# Proteins in aqueous humor from human eyes with clear lenses [1-293 of 586]

Aqueous humor is the fluid filling the front chamber of the eye. It nourishes the lens and cornea and is partly derived from blood plasma filtered by the ciliary body. About 0.2 mL was drawn at the start of surgery from adults under 60 without diabetes who were having clear lenses removed for refractive reasons.

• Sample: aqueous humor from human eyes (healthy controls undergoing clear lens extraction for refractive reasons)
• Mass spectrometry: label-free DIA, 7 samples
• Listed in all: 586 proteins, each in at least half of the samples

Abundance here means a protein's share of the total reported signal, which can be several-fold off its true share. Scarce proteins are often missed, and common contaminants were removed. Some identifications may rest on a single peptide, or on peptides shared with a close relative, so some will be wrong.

| gene | protein | abundance (%) | detected in |
| --- | --- | --- | --- |
| ALB | Albumin | 45 | 7/7 |
| TF | Serotransferrin | 7.4 | 7/7 |
| IGHG1 | Immunoglobulin heavy constant gamma 1 | 7.3 | 7/7 |
| PTGDS | Prostaglandin-H2 D-isomerase | 6 | 7/7 |
| IGKC | Immunoglobulin kappa constant | 3.1 | 7/7 |
| IGHG2 | Immunoglobulin heavy constant gamma 2 | 2.2 | 7/7 |
| SERPINA1 | Alpha-1-antitrypsin | 1.7 | 7/7 |
| SERPINF1 | Pigment epithelium-derived factor | 1.5 | 7/7 |
| CLU | Clusterin | 1.2 | 7/7 |
| TTR | Transthyretin | 1 | 7/7 |
| IGLL5 | Immunoglobulin lambda-like polypeptide 5 | 0.96 | 7/7 |
| HPX | Hemopexin | 0.85 | 7/7 |
| GPX3 | Glutathione peroxidase 3 | 0.8 | 7/7 |
| ORM1 | Alpha-1-acid glycoprotein 1 | 0.76 | 7/7 |
| IGLC2/IGLC3 | Immunoglobulin lambda constant 2 | 0.75 | 7/7 |
| IGLC7 | Immunoglobulin lambda constant 7 | 0.69 | 7/7 |
| OPTC | Opticin | 0.64 | 7/7 |
| CST3 | Cystatin-C | 0.52 | 7/7 |
| APOA1 | Apolipoprotein A-I | 0.48 | 7/7 |
| SPP1 | Osteopontin | 0.45 | 7/7 |
| SERPINA3 | Alpha-1-antichymotrypsin | 0.43 | 7/7 |
| CP | Ceruloplasmin | 0.42 | 7/7 |
| GSN | Gelsolin | 0.36 | 7/7 |
| APOE | Apolipoprotein E | 0.36 | 7/7 |
| SERPING1 | Plasma protease C1 inhibitor | 0.35 | 7/7 |
| FBN1 | Fibrillin-1 | 0.34 | 7/7 |
| EFEMP1 | EGF-containing fibulin-like extracellular matrix protein 1 | 0.33 | 7/7 |
| ALDH3A1 | Aldehyde dehydrogenase, dimeric NADP-preferring | 0.3 | 7/7 |
| RBP3 | Retinol-binding protein 3 | 0.29 | 7/7 |
| CTSD | Cathepsin D | 0.28 | 7/7 |
| IGKV2D-29 | Immunoglobulin kappa variable 2D-29 | 0.28 | 7/7 |
| AHSG | Alpha-2-HS-glycoprotein | 0.27 | 7/7 |
| LUM | Lumican | 0.24 | 7/7 |
| DKK3 | Dickkopf-related protein 3 | 0.24 | 7/7 |
| APLP2 | Amyloid beta precursor like protein 2 | 0.24 | 7/7 |
| SERPINC1 | Antithrombin-III | 0.23 | 7/7 |
| IGHV3-7 | Immunoglobulin heavy variable 3-7 | 0.23 | 7/7 |
| IGKV3-20 | Immunoglobulin kappa variable 3-20 | 0.22 | 7/7 |
| ENO1 | Alpha-enolase | 0.22 | 7/7 |
| GC | Vitamin D-binding protein | 0.22 | 7/7 |
| C3 | Complement C3 | 0.2 | 7/7 |
| IGHV4-34 | Immunoglobulin heavy variable 4-34 | 0.19 | 7/7 |
| C4B | Complement C4-B | 0.19 | 7/7 |
| CLSTN1 | Calsyntenin-1 | 0.19 | 7/7 |
| A2M | Alpha-2-macroglobulin | 0.18 | 7/7 |
| CFB | Complement factor B | 0.18 | 7/7 |
| IGKV3D-11/IGKV3-11 | Immunoglobulin kappa variable 3D-11 | 0.17 | 7/7 |
| AFM | Afamin | 0.16 | 7/7 |
| F5 | Coagulation factor V | 0.16 | 7/7 |
| IGHA1 | Immunoglobulin heavy constant alpha 1 | 0.15 | 7/7 |
| HRG | Histidine-rich glycoprotein | 0.15 | 7/7 |
| APOA4 | Apolipoprotein A-IV | 0.14 | 7/7 |
| IGHG3 | Immunoglobulin heavy constant gamma 3 | 0.14 | 7/7 |
| RBP4 | Retinol-binding protein 4 | 0.13 | 7/7 |
| IGKV4-1 | Immunoglobulin kappa variable 4-1 | 0.13 | 7/7 |
| ENPP2 | Autotaxin | 0.13 | 7/7 |
| IGHG4 | Immunoglobulin heavy constant gamma 4 | 0.12 | 7/7 |
| APOH | Beta-2-glycoprotein 1 | 0.12 | 7/7 |
| GAPDH | Glyceraldehyde-3-phosphate dehydrogenase | 0.11 | 7/7 |
| RARRES2 | Retinoic acid receptor responder protein 2 | 0.1 | 7/7 |
| ACTB | Actin, cytoplasmic 1 | 0.099 | 7/7 |
| TK2 | Thymidine kinase 2, mitochondrial | 0.097 | 7/7 |
| LYZ | Lysozyme C | 0.096 | 7/7 |
| KNG1 | Kininogen-1 | 0.095 | 7/7 |
| HP | Haptoglobin | 0.095 | 7/7 |
| NPC2 | NPC intracellular cholesterol transporter 2 | 0.094 | 7/7 |
| IGHV3OR16-12 | Immunoglobulin heavy variable 3/OR16-12 (non-functional) | 0.092 | 7/7 |
| FRZB | Secreted frizzled-related protein 3 | 0.091 | 7/7 |
| IGKV1-5 | Immunoglobulin kappa variable 1-5 | 0.09 | 7/7 |
| A0A0J9YY99 | Ig-like domain-containing protein | 0.088 | 7/7 |
| IGHV1-69 | Immunoglobulin heavy variable 1-69 | 0.084 | 7/7 |
| AZGP1 | Zinc-alpha-2-glycoprotein | 0.082 | 7/7 |
| MYOC | Myocilin | 0.077 | 7/7 |
| IGHV3-72 | Immunoglobulin heavy variable 3-72 | 0.07 | 7/7 |
| A1BG | Alpha-1B-glycoprotein | 0.07 | 7/7 |
| CHI3L1 | Chitinase-3-like protein 1 | 0.069 | 7/7 |
| PLG | Plasminogen | 0.065 | 7/7 |
| PKM | Pyruvate kinase PKM | 0.062 | 7/7 |
| S100A8 | Protein S100-A8 | 0.062 | 7/7 |
| TGFBI | Transforming growth factor-beta-induced protein ig-h3 | 0.061 | 7/7 |
| CRTAC1 | Cartilage acidic protein 1 | 0.061 | 7/7 |
| LDHA | L-lactate dehydrogenase A chain | 0.06 | 7/7 |
| APP | Amyloid-beta precursor protein | 0.06 | 7/7 |
| ORM2 | Alpha-1-acid glycoprotein 2 | 0.06 | 7/7 |
| IGFBP7 | Insulin-like growth factor-binding protein 7 | 0.058 | 7/7 |
| CRYAA | Alpha-crystallin A chain | 0.057 | 7/7 |
| RS1 | Retinoschisin | 0.056 | 7/7 |
| APOD | Apolipoprotein D | 0.056 | 7/7 |
| CFI | Complement factor I | 0.052 | 7/7 |
| VTN | Vitronectin | 0.052 | 7/7 |
| F2 | Prothrombin | 0.052 | 7/7 |
| DCN | Decorin | 0.051 | 7/7 |
| CPE | Carboxypeptidase E | 0.05 | 7/7 |
| AGT | Angiotensinogen | 0.05 | 7/7 |
| IGLV1-47 | Immunoglobulin lambda variable 1-47 | 0.05 | 7/7 |
| BTD | Biotinidase | 0.049 | 7/7 |
| B4GAT1 | Beta-1,4-glucuronyltransferase 1 | 0.049 | 7/7 |
| FBLN1 | Fibulin-1 | 0.048 | 7/7 |
| IGHV3OR16-13 | Immunoglobulin heavy variable 3/OR16-13 (non-functional) | 0.046 | 7/7 |
| LGALS3BP | Galectin-3-binding protein | 0.045 | 7/7 |
| ALDH1A1 | Aldehyde dehydrogenase 1A1 | 0.045 | 7/7 |
| ACTBL2 | Beta-actin-like protein 2 | 0.045 | 6/7 |
| CRYBA4 | Beta-crystallin A4 | 0.043 | 5/7 |
| CDC5L | Cell division cycle 5-like protein | 0.043 | 7/7 |
| IGLV3-19 | Immunoglobulin lambda variable 3-19 | 0.043 | 7/7 |
| TPP1 | Tripeptidyl-peptidase 1 | 0.042 | 7/7 |
| COL6A1 | Collagen alpha-1(VI) chain | 0.042 | 7/7 |
| SPON1 | Spondin-1 | 0.042 | 7/7 |
| IGLV3-21 | Immunoglobulin lambda variable 3-21 | 0.042 | 7/7 |
| C9 | Complement component C9 | 0.041 | 7/7 |
| IGKV2D-24/IGKV2-24 | Probable non-functional immunoglobulin kappa variable 2D-24 | 0.04 | 7/7 |
| SPOCK2 | Testican-2 | 0.039 | 7/7 |
| AMBP | Protein AMBP | 0.039 | 7/7 |
| SERPINI1 | Neuroserpin | 0.038 | 7/7 |
| IGHV3-35 | Probable non-functional immunoglobulin heavy variable 3-35 | 0.038 | 7/7 |
| H4C1 | Histone H4 | 0.038 | 7/7 |
| TKT | Transketolase | 0.037 | 7/7 |
| SPARCL1 | SPARC-like protein 1 | 0.036 | 7/7 |
| S100A9 | Protein S100-A9 | 0.036 | 7/7 |
| RNASE1 | Ribonuclease pancreatic | 0.035 | 7/7 |
| LGALS7 | Galectin-7 | 0.034 | 4/7 |
| FABP5 | Fatty acid-binding protein 5 | 0.034 | 7/7 |
| WIF1 | Wnt inhibitory factor 1 | 0.034 | 7/7 |
| HSPA8 | Heat shock cognate 71 kDa protein | 0.032 | 7/7 |
| CRYGS | Gamma-crystallin S | 0.032 | 7/7 |
| CRYBB2 | Beta-crystallin B2 | 0.032 | 7/7 |
| SPOCK1 | Testican-1 | 0.031 | 7/7 |
| MGP | Matrix Gla protein | 0.031 | 7/7 |
| CPAMD8 | C3 and PZP-like alpha-2-macroglobulin domain-containing protein 8 | 0.031 | 7/7 |
| SFN | 14-3-3 protein sigma | 0.031 | 7/7 |
| C4A | Complement C4-A | 0.031 | 7/7 |
| CFH | Complement factor H | 0.03 | 7/7 |
| SERPINF2 | Alpha-2-antiplasmin | 0.03 | 7/7 |
| HSPA5 | Endoplasmic reticulum chaperone BiP | 0.03 | 7/7 |
| IGKV3D-20 | Immunoglobulin kappa variable 3D-20 | 0.03 | 7/7 |
| A0AAG2SXZ4 | Ig-like domain-containing protein | 0.029 | 7/7 |
| LTBP2 | Latent-transforming growth factor beta-binding protein 2 | 0.029 | 7/7 |
| UBB/UBC/RPS27A/… | Polyubiquitin-B | 0.029 | 7/7 |
| A0AAG2TVE0 | Ig-like domain-containing protein | 0.029 | 7/7 |
| KLHL5/KLHL4 | Kelch-like protein 5 | 0.029 | 5/7 |
| PRDX2 | Peroxiredoxin-2 | 0.029 | 7/7 |
| SERPINA4 | Kallistatin | 0.028 | 7/7 |
| SOD3 | Extracellular superoxide dismutase [Cu-Zn] | 0.028 | 7/7 |
| COL18A1 | Collagen alpha-1(XVIII) chain | 0.028 | 7/7 |
| HSPB1 | Heat shock protein beta-1 | 0.028 | 7/7 |
| ANXA2 | Annexin A2 | 0.027 | 7/7 |
| SERPIND1 | Heparin cofactor 2 | 0.027 | 7/7 |
| IGHV6-1 | Immunoglobulin heavy variable 6-1 | 0.027 | 7/7 |
| TIMP2 | Metalloproteinase inhibitor 2 | 0.027 | 7/7 |
| SEMA7A | Semaphorin-7A | 0.026 | 7/7 |
| ITIH2 | Inter-alpha-trypsin inhibitor heavy chain H2 | 0.026 | 7/7 |
| H2AC21 | Histone H2A type 2-B | 0.025 | 7/7 |
| TIMP1 | Metalloproteinase inhibitor 1 | 0.025 | 7/7 |
| ANG | Angiogenin | 0.025 | 7/7 |
| KRT19 | Keratin, type I cytoskeletal 19 | 0.025 | 7/7 |
| CFHR1 | Complement factor H-related protein 1 | 0.025 | 7/7 |
| C1S | Complement C1s subcomponent | 0.025 | 7/7 |
| ASAH1 | Acid ceramidase | 0.025 | 7/7 |
| PCOLCE | Procollagen C-endopeptidase enhancer 1 | 0.024 | 7/7 |
| PRELP | Prolargin | 0.024 | 7/7 |
| ABI3BP | Target of Nesh-SH3 | 0.024 | 7/7 |
| SERPINA6 | Corticosteroid-binding globulin | 0.024 | 7/7 |
| IGFBP6 | Insulin-like growth factor-binding protein 6 | 0.024 | 7/7 |
| IGLV8-61 | Immunoglobulin lambda variable 8-61 | 0.024 | 7/7 |
| H2BC12/H2BC12L/H2BC5/… | Histone H2B type 1-K | 0.024 | 7/7 |
| DSP | Desmoplakin | 0.023 | 7/7 |
| LRP2 | Low-density lipoprotein receptor-related protein 2 | 0.023 | 7/7 |
| FSTL1 | Follistatin-related protein 1 | 0.023 | 7/7 |
| FSTL5 | Follistatin-related protein 5 | 0.023 | 7/7 |
| CFHR2 | Complement factor H-related protein 2 | 0.023 | 7/7 |
| H3-7 | Histone H3-7 | 0.023 | 7/7 |
| COL9A2 | Collagen alpha-2(IX) chain | 0.023 | 7/7 |
| IGLV7-46 | Immunoglobulin lambda variable 7-46 | 0.023 | 7/7 |
| NRCAM | Neuronal cell adhesion molecule | 0.022 | 7/7 |
| GSTP1 | Glutathione S-transferase P | 0.022 | 7/7 |
| ITIH4 | Inter-alpha-trypsin inhibitor heavy chain H4 | 0.021 | 7/7 |
| FGB | Fibrinogen beta chain | 0.021 | 7/7 |
| JUP | Junction plakoglobin | 0.02 | 7/7 |
| EEF1A1/EEF1A1P5 | Elongation factor 1-alpha 1 | 0.02 | 7/7 |
| HBA1 | Hemoglobin subunit alpha | 0.02 | 7/7 |
| PSAP | Prosaposin | 0.019 | 7/7 |
| GNAI2/GNAI3/GNAI1 | Guanine nucleotide-binding protein G(i) subunit alpha-2 | 0.019 | 6/7 |
| C8G | Complement component C8 gamma chain | 0.019 | 7/7 |
| HSPG2 | Basement membrane-specific heparan sulfate proteoglycan core protein | 0.018 | 7/7 |
| SFRP2 | Secreted frizzled-related protein 2 | 0.018 | 7/7 |
| IGFBP5 | Insulin-like growth factor-binding protein 5 | 0.018 | 7/7 |
| MFAP4 | Microfibril-associated glycoprotein 4 | 0.018 | 7/7 |
| C1R | Complement C1r subcomponent | 0.018 | 7/7 |
| IGHV4-28 | Immunoglobulin heavy variable 4-28 | 0.018 | 6/7 |
| FCGBP | IgGFc-binding protein | 0.018 | 7/7 |
| CTSL | Procathepsin L | 0.018 | 7/7 |
| AGRN | Agrin | 0.018 | 7/7 |
| ITIH1 | Inter-alpha-trypsin inhibitor heavy chain H1 | 0.018 | 7/7 |
| ANXA1 | Annexin A1 | 0.018 | 7/7 |
| HSPA1A/HSPA1B | Heat shock 70 kDa protein 1A | 0.017 | 7/7 |
| TUBA4A | Tubulin alpha-4A chain | 0.017 | 7/7 |
| PLTP | Phospholipid transfer protein | 0.017 | 7/7 |
| F12 | Coagulation factor XII | 0.017 | 7/7 |
| HBB | Hemoglobin subunit beta | 0.017 | 7/7 |
| GNS | N-acetylglucosamine-6-sulfatase | 0.017 | 7/7 |
| TXN | Thioredoxin | 0.017 | 7/7 |
| CFD | Complement factor D | 0.017 | 7/7 |
| IGLV1-51 | Immunoglobulin lambda variable 1-51 | 0.016 | 6/7 |
| CRYAB | Alpha-crystallin B chain | 0.016 | 7/7 |
| SERPINA5 | Plasma serine protease inhibitor | 0.016 | 7/7 |
| KERA | Keratocan | 0.016 | 7/7 |
| FGA | Fibrinogen alpha chain | 0.016 | 7/7 |
| IGHV5-51 | Immunoglobulin heavy variable 5-51 | 0.016 | 6/7 |
| YWHAZ | 14-3-3 protein zeta/delta | 0.016 | 7/7 |
| IGHV4OR15-8 | Immunoglobulin heavy variable 4/OR15-8 (non-functional) | 0.016 | 7/7 |
| THBS4 | Thrombospondin-4 | 0.015 | 7/7 |
| B2M | Beta-2-microglobulin | 0.015 | 6/7 |
| CTSZ | Cathepsin Z | 0.015 | 7/7 |
| A0A0G2JRQ6 | Ig-like domain-containing protein | 0.015 | 7/7 |
| CRYBB1 | Beta-crystallin B1 | 0.015 | 7/7 |
| ITIH5 | Inter-alpha-trypsin inhibitor heavy chain H5 | 0.015 | 7/7 |
| H3C1/H3-3A/H3-4/… | Histone H3.1 | 0.015 | 7/7 |
| KRT8 | Keratin, type II cytoskeletal 8 | 0.015 | 5/7 |
| TUBA1C | Tubulin alpha-1C chain | 0.014 | 7/7 |
| YWHAQ | 14-3-3 protein theta | 0.014 | 6/7 |
| FGG | Fibrinogen gamma chain | 0.014 | 6/7 |
| GALE | UDP-glucose 4-epimerase | 0.014 | 7/7 |
| QSOX1 | Sulfhydryl oxidase 1 | 0.014 | 7/7 |
| PEBP4 | Phosphatidylethanolamine-binding protein 4 | 0.014 | 7/7 |
| IGLV4-69 | Immunoglobulin lambda variable 4-69 | 0.014 | 7/7 |
| IGHV4-30-2 | Immunoglobulin heavy variable 4-30-2 | 0.014 | 7/7 |
| C8A | Complement component C8 alpha chain | 0.013 | 6/7 |
| PROS1 | Vitamin K-dependent protein S | 0.013 | 7/7 |
| SERPINA7 | Thyroxine-binding globulin | 0.013 | 7/7 |
| CHRDL1 | Chordin-like protein 1 | 0.013 | 7/7 |
| C8B | Complement component C8 beta chain | 0.013 | 7/7 |
| RNASE4 | Ribonuclease 4 | 0.013 | 6/7 |
| GPM6A | Neuronal membrane glycoprotein M6-a | 0.013 | 7/7 |
| PGLYRP2 | N-acetylmuramoyl-L-alanine amidase | 0.013 | 7/7 |
| IGHV3-49 | Immunoglobulin heavy variable 3-49 | 0.013 | 7/7 |
| KLK11 | Kallikrein-11 | 0.013 | 6/7 |
| TIMP3 | Metalloproteinase inhibitor 3 | 0.012 | 7/7 |
| C5 | Complement C5 | 0.012 | 6/7 |
| APOA2 | Apolipoprotein A-II | 0.012 | 7/7 |
| ALDOA | Fructose-bisphosphate aldolase A | 0.012 | 7/7 |
| CPB2 | Carboxypeptidase B2 | 0.012 | 7/7 |
| PEBP1 | Phosphatidylethanolamine-binding protein 1 | 0.012 | 7/7 |
| LMAN2 | Vesicular integral-membrane protein VIP36 | 0.012 | 7/7 |
| ANGPTL7 | Angiopoietin-related protein 7 | 0.012 | 7/7 |
| CADM1 | Cell adhesion molecule 1 | 0.012 | 7/7 |
| SEMA3B | Semaphorin-3B | 0.012 | 7/7 |
| TGFB2 | Transforming growth factor beta-2 proprotein | 0.012 | 7/7 |
| CRYGD | Gamma-crystallin D | 0.011 | 7/7 |
| PGK1 | Phosphoglycerate kinase 1 | 0.011 | 7/7 |
| CHGA | Chromogranin-A | 0.011 | 7/7 |
| RELN | Reelin | 0.011 | 7/7 |
| C1QTNF3 | Complement C1q tumor necrosis factor-related protein 3 | 0.011 | 7/7 |
| IGHA2 | Immunoglobulin heavy constant alpha 2 | 0.011 | 6/7 |
| IGHV3-64D | Immunoglobulin heavy variable 3-64D | 0.011 | 7/7 |
| PLXDC2 | Plexin domain-containing protein 2 | 0.011 | 7/7 |
| TPI1 | Triosephosphate isomerase | 0.011 | 7/7 |
| APLP1 | Amyloid beta precursor like protein 1 | 0.011 | 7/7 |
| CD14 | Monocyte differentiation antigen CD14 | 0.01 | 7/7 |
| SIAE | Sialate O-acetylesterase | 0.01 | 7/7 |
| SEZ6 | Seizure protein 6 homolog | 0.01 | 5/7 |
| ATP1A1 | Sodium/potassium-transporting ATPase subunit alpha-1 | 0.01 | 6/7 |
| HSP90AA1 | Heat shock protein HSP 90-alpha | 0.01 | 7/7 |
| NQO1 | NAD(P)H dehydrogenase [quinone] 1 | 0.01 | 6/7 |
| IGHM | Immunoglobulin heavy constant mu | 0.01 | 4/7 |
| CD59 | CD59 glycoprotein | 0.01 | 7/7 |
| VASN | Vasorin | 0.01 | 7/7 |
| GAS6 | Growth arrest-specific protein 6 | 0.01 | 7/7 |
| ARG1 | Arginase-1 | 0.0099 | 6/7 |
| CLEC3B | Tetranectin | 0.0099 | 7/7 |
| LDHB | L-lactate dehydrogenase B chain | 0.0098 | 7/7 |
| SCG3 | Secretogranin-3 | 0.0098 | 7/7 |
| FTH1 | Ferritin heavy chain | 0.0098 | 7/7 |
| C1QB | Complement C1q subcomponent subunit B | 0.0098 | 7/7 |
| NCAM1 | Neural cell adhesion molecule 1 | 0.0097 | 7/7 |
| PRDX1 | Peroxiredoxin-1 | 0.0096 | 7/7 |
| ATRN | Attractin | 0.0096 | 7/7 |
| CRYGC | Gamma-crystallin C | 0.0096 | 7/7 |
| DPP7 | Dipeptidyl peptidase 2 | 0.0095 | 7/7 |
| IGKV3D-15 | Immunoglobulin kappa variable 3D-15 | 0.0095 | 6/7 |
| C6 | Complement component C6 | 0.0094 | 6/7 |
| LSAMP | Limbic system-associated membrane protein | 0.0094 | 7/7 |
| HEXA | Beta-hexosaminidase subunit alpha | 0.0093 | 7/7 |
| C1QC | Complement C1q subcomponent subunit C | 0.0093 | 7/7 |
| IGKV1D-33/IGKV1-33 | Immunoglobulin kappa variable 1D-33 | 0.0091 | 6/7 |
| MMP2 | 72 kDa type IV collagenase | 0.009 | 7/7 |
| NELL2 | Protein kinase C-binding protein NELL2 | 0.0089 | 7/7 |
| C2 | Complement C2 | 0.0088 | 7/7 |
| SPARC | SPARC | 0.0088 | 7/7 |
| IGLV3-10 | Immunoglobulin lambda variable 3-10 | 0.0087 | 6/7 |
| PGAM1 | Phosphoglycerate mutase 1 | 0.0087 | 7/7 |
| CHGB | Secretogranin-1 | 0.0086 | 7/7 |
| SDF4 | 45 kDa calcium-binding protein | 0.0086 | 7/7 |
| PTN | Pleiotrophin | 0.0085 | 6/7 |

Plasma proteins such as albumin, transferrin, immunoglobulins and alpha-1-antitrypsin dominate, reflecting filtration from blood. Locally produced eye proteins are also prominent, including prostaglandin D synthase, pigment epithelium-derived factor, opticin and transthyretin.